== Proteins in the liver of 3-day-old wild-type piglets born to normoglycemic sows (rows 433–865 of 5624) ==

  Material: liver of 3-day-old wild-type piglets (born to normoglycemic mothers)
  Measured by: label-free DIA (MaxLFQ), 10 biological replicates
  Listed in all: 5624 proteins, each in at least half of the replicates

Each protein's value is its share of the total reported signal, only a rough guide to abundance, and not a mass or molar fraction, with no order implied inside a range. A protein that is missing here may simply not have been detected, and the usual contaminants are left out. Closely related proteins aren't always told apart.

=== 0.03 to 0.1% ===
gene	description
ACOX1	Acyl-coenzyme A oxidase
ADK	Adenosine kinase
AIFM1	Apoptosis inducing factor mitochondria associated 1
ALDH8A1	Aldehyde dehydrogenase 8 family member A1
ANPEP	Aminopeptidase N
ANXA5	Annexin
APOB	Apolipoprotein B-100
ARPC3	Actin-related protein 2/3 complex subunit 3
ARPC4	Actin-related protein 2/3 complex subunit 4
ASGR2	Asialoglycoprotein receptor 2
ATP1A1	Sodium/potassium-transporting ATPase subunit alpha-1
BASP1	Uncharacterized protein
BCAP31	B-cell receptor-associated protein
BDH2	3-hydroxybutyrate dehydrogenase 2
C3	Complement C3
CA2	Carbonic anhydrase
CALD1	Caldesmon 1
CAP1	Adenylyl cyclase-associated protein 1
CAPZA1	F-actin-capping protein subunit alpha
CAPZB	F-actin-capping protein subunit beta
CDC42	Cell division control protein 42 homolog
CLTA	Clathrin light chain
CNPY2	Saposin B-type domain-containing protein
COL1A2	Collagen type I alpha 2 chain
COMT	Catechol O-methyltransferase
COPA	Coatomer subunit alpha
COPB2	Coatomer subunit beta'
COX7A2	Uncharacterized protein
CS	Citrate synthase, mitochondrial
CSAD	Cysteine sulfinic acid decarboxylase
CYP27A1	Uncharacterized protein
DAD1	Dolichyl-diphosphooligosaccharide--protein glycosyltransferase subunit DAD1
DHFR	Dihydrofolate reductase
DHX9	DEAH box protein 9
DLD	Dihydrolipoyl dehydrogenase, mitochondrial
DNPH1	2'-deoxynucleoside 5'-phosphate N-hydrolase 1
ECHDC1	Ethylmalonyl-CoA decarboxylase 1
EIF2S1	Eukaryotic translation initiation factor 2 subunit 1
EIF4A2	RNA helicase
EIF4H	Eukaryotic translation initiation factor 4H
EIF6	Eukaryotic translation initiation factor 6
ELAVL1	ELAV-like protein
EPHX2	Bifunctional epoxide hydrolase 2
EPRS1	Glutamyl-tRNA synthetase
ERP44	Endoplasmic reticulum protein 44
ETHE1	ETHE1 persulfide dioxygenase
FKBP11	Peptidylprolyl isomerase
FKBP4	Peptidylprolyl isomerase
GALE	UDP-glucose 4-epimerase
GART	Trifunctional purine biosynthetic protein adenosine-3
GBA3	Glucosylceramidase beta 3 (gene/pseudogene)
GCKR	Glucokinase regulator
GMPPB	Mannose-1-phosphate guanylyltransferase catalytic subunit beta
GSS	Glutathione synthetase
HAGH	Hydroxyacylglutathione hydrolase
HDGF	Heparin binding growth factor
HM13	Histocompatibility minor 13
HMGB1	High mobility group protein B1
HNRNPH1	Heterogeneous nuclear ribonucleoprotein H1
HSD11B1	Corticosteroid 11-beta-dehydrogenase isozyme 1
HSD17B6	Uncharacterized protein
IDI1	Isopentenyl-diphosphate Delta-isomerase
IFI30	Gamma-interferon-inducible-lysosomal thiol reductase
IL1RN	Interleukin-1 receptor antagonist protein
ILF3	Interleukin enhancer binding factor 3
LDHD	Lactate dehydrogenase D
LMNB1	Lamin B1
LOC100624891	UDPGT domain-containing protein
LOC106504547	SERPIN domain-containing protein
LRRC59	Leucine rich repeat containing 59
MAN1A1	Mannosyl-oligosaccharide 1,2-alpha-mannosidase IA
MARCKS	Myristoylated alanine rich protein kinase C substrate
MAT2A	S-adenosylmethionine synthase
MPC2	Mitochondrial pyruvate carrier
MTARC2	Mitochondrial amidoxime reducing component 2
MTCH2	Uncharacterized protein
MYH10	Myosin motor domain-containing protein
MYH11	Myosin-11
NANS	LRRcap domain-containing protein
NDUFA4	Cytochrome c oxidase subunit NDUFA4
NDUFAB1	Acyl carrier protein
NDUFB10	Complex I-PDSW
NDUFC2	NADH dehydrogenase [ubiquinone] 1 subunit C2
NDUFS1	NADH-ubiquinone oxidoreductase 75 kDa subunit, mitochondrial
NDUFV1	NADH dehydrogenase [ubiquinone] flavoprotein 1, mitochondrial
NIT2	Omega-amidase NIT2
NME1	Nucleoside diphosphate kinase
NONO	Non-POU domain containing octamer binding
NUDC	Nuclear distribution protein C homolog
OSTC	Oligosaccharyltransferase complex subunit
PA2G4	Peptidase_M24 domain-containing protein
PABPC1	Polyadenylate-binding protein
PAICS	AIR carboxylase
PCK1	Phosphoenolpyruvate carboxykinase, cytosolic [GTP]
PCNA	Proliferating cell nuclear antigen
PDHA1	Pyruvate dehydrogenase E1 component subunit alpha, somatic form, mitochondrial
PDHB	Pyruvate dehydrogenase E1 component subunit beta
PDLIM1	PDZ and LIM domain 1
PEPD	Peptidase D
PGM2	Phosphoglucomutase 2
PKM	Multifunctional fusion protein
PLG	Plasminogen
PPA1	Inorganic diphosphatase
PPP2R1A	Serine/threonine-protein phosphatase 2A 65 kDa regulatory subunit A alpha isoform
PSAT1	Phosphoserine aminotransferase
PSMA3	Proteasome subunit alpha type
PSMA4	Proteasome subunit alpha type
PSMA7	Proteasome subunit alpha type
PSMB1	Proteasome subunit beta
PSME2	Proteasome activator complex subunit 2
PTGR2	15-oxoprostaglandin 13-reductase
PZP	Uncharacterized protein
RHOA	Ras homolog family member A
RPL10	Large ribosomal subunit protein uL16
RPL21	Large ribosomal subunit protein eL21
RPL29	Large ribosomal subunit protein eL29
RPL32	Large ribosomal subunit protein eL32
RPL4	60S ribosomal protein L4
RPS24	40S ribosomal protein S24
RPS5	40S ribosomal protein S5
RTN4	Reticulon
SAR1B	Small COPII coat GTPase SAR1B
SEC61A1	SEC61 translocon subunit alpha 1
SELENBP1	Selenium binding protein 1
SERPINA1	Alpha-1-antitrypsin
SHMT2	Serine hydroxymethyltransferase
SLC16A1	Monocarboxylate transporter 1
SMC3	Structural maintenance of chromosomes protein
SNRPD3	Small nuclear ribonucleoprotein Sm D3
SPCS3	Signal peptidase complex subunit 3
SRSF1	Serine/arginine-rich splicing factor 1
SRSF7	Serine and arginine rich splicing factor 7
STOM	Stomatin
STOML2	Stomatin like 2
STT3A	Dolichyl-diphosphooligosaccharide--protein glycotransferase
TMED7	Transmembrane emp24 domain-containing protein 7
TPM1	Tropomyosin alpha-1 chain
TRAP1	TNF receptor associated protein 1
TTR	Transthyretin
TUBB6	Tubulin beta chain
UBA1	Ubiquitin-activating enzyme E1
UFM1	Ubiquitin-fold modifier 1
UQCRC2	Ubiquinol-cytochrome c reductase core protein 2
UQCRFS1	Rieske domain-containing protein
USO1	General vesicular transport factor p115
VAT1	Synaptic vesicle membrane protein VAT-1 homolog
VCL	Vinculin
WDR1	WD repeat domain 1
YWHAH	Tyrosine 3-monooxygenase/tryptophan 5-monooxygenase activation protein eta

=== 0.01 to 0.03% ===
gene	protein
A2M	Uncharacterized protein
AARS1	Alanine--tRNA ligase
ACAD9	Acyl-CoA dehydrogenase family member 9
ACADL	Long-chain specific acyl-CoA dehydrogenase, mitochondrial
ACADVL	Acyl-CoA dehydrogenase very long chain
ACP1	Low molecular weight phosphotyrosine protein phosphatase
ACSF2	Acyl-CoA synthetase family member 2
ACSL4	Acyl-CoA synthetase long chain family member 4
ACSS3	Propionate--CoA ligase
ACTR3	Actin-like protein 3
ALDH16A1	Aldehyde dehydrogenase 16 family member A1
ALDH18A1	Delta-1-pyrroline-5-carboxylate synthase
ALDH3A2	Aldehyde dehydrogenase 3 family member A2
ALDH5A1	Succinate-semialdehyde dehydrogenase
AMBP	Protein AMBP
AMDHD1	Imidazolonepropionase
AMT	Aminomethyltransferase
ANXA1	Annexin A1
ANXA2	Annexin A2
ANXA4	Annexin A4
ANXA7	Annexin
AP1B1	AP complex subunit beta
AP2A1	AP-2 complex subunit alpha
AP2M1	AP-2 complex subunit mu
AP2S1	AP complex subunit sigma
APEX1	DNA-(apurinic or apyrimidinic site) endonuclease
APIP	Methylthioribulose-1-phosphate dehydratase
APOA2	Apolipoprotein A-II
APOC2	Apolipoprotein C-II
ARCN1	Coatomer subunit delta
ARPC5	Actin-related protein 2/3 complex subunit 5
ATP2A2	Sarcoplasmic/endoplasmic reticulum calcium ATPase 2
ATP5MK	ATP synthase membrane subunit DAPIT
ATP6V1B2	Vacuolar proton pump subunit B
BANF1	BAF nuclear assembly factor 1
BLMH	Bleomycin hydrolase
BTF3L4	Transcription factor BTF3
C15H2orf72	Chromosome 15 C2orf72 homolog
CA3	Carbonic anhydrase 3
CABP1	Malectin domain-containing protein
CAND1	Cullin associated and neddylation dissociated 1
CASP3	Caspase-3
CAST	Calpastatin
CD14	Monocyte differentiation antigen CD14
CD163	Scavenger receptor cysteine-rich type 1 protein M130
CD81	CD81 molecule
CDC37	Hsp90 chaperone protein kinase-targeting subunit
CDV3	CDV3 homolog
CERS4	Ceramide synthase 4
CHCHD2	Coiled-coil-helix-coiled-coil-helix domain-containing protein 2
CHMP4B	Uncharacterized protein
CISD1	ZnF_CDGSH domain-containing protein
CLIC4	Chloride intracellular channel protein
CMBL	Carboxymethylenebutenolidase homolog
COPB1	Coatomer subunit beta
COPE	Coatomer subunit epsilon
COPG1	Coatomer subunit gamma
COPZ1	Coatomer subunit zeta
CORO1B	Coronin
COX17	Cytochrome c oxidase copper chaperone
CPOX	Coproporphyrinogen oxidase
CPT2	Carnitine palmitoyltransferase 2
CRAT	Carnitine O-acetyltransferase
CSTB	Cystatin-B
CTRC	Uncharacterized protein
CTSZ	Cathepsin X
CUTA	CutA divalent cation tolerance homolog
CYB5R3	NADH-cytochrome b5 reductase 3
DARS1	Aspartate--tRNA ligase, cytoplasmic
DBNL	Drebrin like
DDAH1	Dimethylargininase
DDX17	RNA helicase
DES	Desmin
DHCR7	7-dehydrocholesterol reductase
DLAT	Acetyltransferase component of pyruvate dehydrogenase complex
DNAJA2	DnaJ heat shock protein family (Hsp40) member A2
DNASE2	Deoxyribonuclease-2-alpha
ECHDC2	Enoyl-CoA hydratase domain containing 2
ECI2	Enoyl-CoA delta isomerase 2
EIF2S3	Protein-synthesizing GTPase
EIF3A	Eukaryotic translation initiation factor 3 subunit A
EIF3E	Eukaryotic translation initiation factor 3 subunit E
EIF3J	Eukaryotic translation initiation factor 3 subunit J
EIF4G1	Eukaryotic translation initiation factor 4 gamma 1
ELOB	Ubiquitin-like domain-containing protein
EMILIN1	Elastin microfibril interfacer 1
ETF1	Eukaryotic peptide chain release factor subunit 1
ETFDH	Electron transfer flavoprotein-ubiquinone oxidoreductase, mitochondrial
EWSR1	EWS RNA binding protein 1
FBL	Fibrillarin
FBN1	Fibrillin-1
FDX1	Adrenodoxin, mitochondrial
FETUB	Fetuin B
FIS1	Mitochondrial fission 1 protein
FLNA	Filamin A
FLNB	Filamin B
G3BP1	G3BP stress granule assembly factor 1
GALM	Galactose mutarotase
GARS1	Diadenosine tetraphosphate synthetase
GCDH	Glutaryl-CoA dehydrogenase, mitochondrial
GFUS	GDP-4-keto-6-deoxy-D-mannose-3,5-epimerase-4-reductase
GGCT	Gamma-glutamylcyclotransferase
GJB1	Gap junction protein
GLDC	Glycine cleavage system P protein
GLRX3	Glutaredoxin 3
GLYCTK	Glycerate kinase
GMPR	GMP reductase
GMPR2	GMP reductase
GNB1	G protein subunit beta 1
GNB2	G protein subunit beta 2
GNE	Bifunctional UDP-N-acetylglucosamine 2-epimerase/N-acetylmannosamine kinase isoform 1
GPX4	Phospholipid hydroperoxide glutathione peroxidase
GUSB	Beta-glucuronidase
H6PD	Hexose-6-phosphate dehydrogenase/glucose 1-dehydrogenase
HAO1	Hydroxyacid oxidase 1
HMGCL	Hydroxymethylglutaryl-CoA lyase
HMOX1	Heme oxygenase 1
HNRNPDL	Heterogeneous nuclear ribonucleoprotein D-like isoform a
HNRNPL	Uncharacterized protein
HNRNPR	Heterogeneous nuclear ribonucleoprotein R
HOGA1	4-hydroxy-2-oxoglutarate aldolase, mitochondrial
HPGD	15-hydroxyprostaglandin dehydrogenase
HRG	Histidine rich glycoprotein
HSD17B11	Uncharacterized protein
HSPG2	Heparan sulfate proteoglycan 2
ILF2	Interleukin enhancer binding factor 2
ILVBL	2-hydroxyacyl-CoA lyase 2
IMMT	MICOS complex subunit MIC60
IMPA1	Inositol monophosphatase 1
IQGAP2	IQ motif containing GTPase activating protein 2
ITIH4	Inter-alpha-trypsin inhibitor heavy chain H4
IYD	Iodotyrosine deiodinase 1
JOSD2	Aspartate dehydrogenase domain-containing protein
KARS1	Lysine--tRNA ligase
KHDRBS1	KH RNA binding domain containing, signal transduction associated 1
KHSRP	KH-type splicing regulatory protein
KYAT3	Cysteine-S-conjugate beta-lyase 2
LACTB2	Beta-lactamase-like protein 2
LCP1	Lymphocyte cytosolic protein 1
LGALS1	Galectin-1
LOC100156325	SERPIN domain-containing protein
LOC100157017	Glyoxylate reductase/hydroxypyruvate reductase
LOC100517803	Glycine N-acyltransferase-like protein
LOC100624333	Acyltransferase
LOC110261008	17beta-estradiol 17-dehydrogenase
LOC396684	SERPIN domain-containing protein
LTC4S	Leukotriene C4 synthase
LYPLA1	Lysophospholipase 1
MAN2B1	Alpha-mannosidase
MAP4	Microtubule-associated protein
MATR3	Uncharacterized protein
MGST1	Microsomal glutathione S-transferase 1
MPI	Mannose-6-phosphate isomerase
MRC1	Mannose receptor C-type 1
MRPL12	Mitochondrial ribosomal protein L12
MTAP	S-methyl-5'-thioadenosine phosphorylase
MYDGF	Myeloid derived growth factor
MYH14	Myosin heavy chain 14
MYH9	Myosin heavy chain 9
MYL12A	Myosin regulatory light chain 12B
NACA	NAC-A/B domain-containing protein
NAPA	Alpha-soluble NSF attachment protein
NARS1	Asparagine--tRNA ligase
NAXD	ATP-dependent (S)-NAD(P)H-hydrate dehydratase
NDUFA10	NADH dehydrogenase [ubiquinone] 1 alpha subcomplex subunit 10, mitochondrial
NDUFA13	NADH dehydrogenase [ubiquinone] 1 alpha subcomplex subunit 13
NDUFA8	Complex I-19kD
NDUFA9	NADH:ubiquinone oxidoreductase subunit A9
NDUFB11	Complex I-ESSS
NDUFB3	Complex I-B12
NDUFS3	Complex I-30kD
NDUFV3	Complex I-9kD
NSDHL	Sterol-4-alpha-carboxylate 3-dehydrogenase, decarboxylating isoform X1
NUCB1	Nucleobindin-1
NUDT3	S10_plectin domain-containing protein
PABPC4	Polyadenylate-binding protein
PBLD	Phenazine biosynthesis like protein domain containing
PCCA	Propionyl-CoA carboxylase alpha chain, mitochondrial
PCCB	Propionyl-CoA carboxylase beta chain, mitochondrial
PCTP	START domain-containing protein
PCYOX1	Prenylcysteine oxidase 1
PEG10	CCHC-type domain-containing protein
PGLS	6-phosphogluconolactonase
PHYH	Phytanoyl-CoA 2-hydroxylase
PLS1	Plastin 1
PMM2	Phosphomannomutase
PNPO	Pyridoxal 5'-phosphate synthase
PON2	Paraoxonase
POR	NADPH--cytochrome P450 reductase
PPA2	Inorganic diphosphatase
PRODH2	Proline dehydrogenase
PRPF19	Pre-mRNA-processing factor 19
PRPS2	Ribose-phosphate diphosphokinase
PSMA5	Proteasome subunit alpha type-5
PSMB2	Proteasome subunit beta
PSMB4	Proteasome subunit beta type-4
PSMB7	Proteasome subunit beta type-7
PSMC1	26S protease regulatory subunit 4
PSMC2	26S proteasome AAA-ATPase subunit RPT1
PSMC3	AAA domain-containing protein
PSMC4	26S proteasome AAA-ATPase subunit RPT3
PSMC5	26S proteasome regulatory subunit 8
PSMD13	26S proteasome non-ATPase regulatory subunit 13
PSMD5	26S proteasome non-ATPase regulatory subunit 5
PSPH	O-phosphoserine phosphohydrolase
PTER	Parathion hydrolase-related protein
RAB2A	RAB2A, member RAS oncogene family
RAB6A	Uncharacterized protein
RAB7A	RAB7A, member RAS oncogene family
RAD23A	UV excision repair protein RAD23
RAD23B	UV excision repair protein RAD23
RANBP1	RAN binding protein 1
RBMX	RNA-binding motif protein, X chromosome isoform 1
RBP4	Retinol-binding protein 4
RDH11	Uncharacterized protein
RDX	Radixin
RNH1	Ribonuclease inhibitor
RPL18	Large ribosomal subunit protein eL18
RPL18A	60S ribosomal protein L18a
RPL37A	Ribosomal protein L37a
RPL7	Ribosomal protein L7
RPS23	Small ribosomal subunit protein uS12
RPS27A	40S ribosomal protein S27a
RPS27L	40S ribosomal protein S27
RTCB	RNA-splicing ligase RtcB homolog
RTN3	Reticulon
S100A13	S100 calcium binding protein A13
SARS1	Seryl-tRNA synthetase
SDHC	Succinate dehydrogenase cytochrome b560 subunit, mitochondrial
SDSL	L-serine ammonia-lyase
SEC22B	SEC22 vesicle-trafficking protein homolog B
SEC23B	Protein transport protein SEC23
SEC24D	SEC24 homolog D, COPII coat complex component
SEC31A	SEC31 homolog A, COPII coat complex component
SEPTIN7	Septin
SERBP1	Plasminogen activator inhibitor 1 RNA-binding protein isoform 1
SET	Uncharacterized protein
SFXN1	Sideroflexin-1
SGTA	Small glutamine rich tetratricopeptide repeat containing alpha
SH3BGRL3	SH3 domain-binding glutamic acid-rich-like protein
SHPK	Sedoheptulokinase
SKP1	S-phase kinase-associated protein 1
SLC22A7	Solute carrier family 22 member 7
SLC25A1	Solute carrier family 25 member 1
SLC25A5	ADP/ATP translocase
SLC2A2	Solute carrier family 2, facilitated glucose transporter member 2
SLC31A1	High affinity copper uptake protein 1
SLCO1B3	Solute carrier organic anion transporter family member
SNRPD2	Small nuclear ribonucleoprotein Sm D2
SNRPE	Small nuclear ribonucleoprotein E
SNRPN	Small nuclear ribonucleoprotein-associated protein
SPCS1	Signal peptidase complex subunit 1
SPCS2	Signal peptidase complex subunit 2
SPTAN1	Spectrin alpha, non-erythrocytic 1
SPTBN1	Spectrin beta chain
SQOR	Uncharacterized protein
SRPRB	Signal recognition particle receptor subunit beta
ST6GAL1	ST6 beta-galactoside alpha-2,6-sialyltransferase 1
STARD10	StAR related lipid transfer domain containing 10
STAT1	Signal transducer and activator of transcription 1
STBD1	CBM20 domain-containing protein
STT3B	Dolichyl-diphosphooligosaccharide--protein glycotransferase
SUB1	Activated RNA polymerase II transcriptional coactivator p15
SYNCRIP	Uncharacterized protein
TARS1	Threonyl-tRNA synthetase
TDH	L-threonine 3-dehydrogenase, mitochondrial
TECR	Trans-2,3-enoyl-CoA reductase
TFAM	Transcription factor A, mitochondrial
TGM2	Transglutaminase 2
THOP1	Thimet oligopeptidase
TIMM8A	Mitochondrial import inner membrane translocase subunit
TLN1	Talin 1
TM7SF2	Transmembrane 7 superfamily member 2
TMEM205	Transmembrane protein 205
TTC36	Tetratricopeptide repeat protein 36
TUBA8	Tubulin alpha chain
TXNL1	Thioredoxin like 1
UGDH	UDP-glucose 6-dehydrogenase
VARS1	Valine--tRNA ligase
VPS26A	VPS26, retromer complex component A
VPS35	Vacuolar protein sorting-associated protein 35
VTN	Vitronectin
YARS1	Tyrosine--tRNA ligase
ZADH2	Prostaglandin reductase 3 isoform 1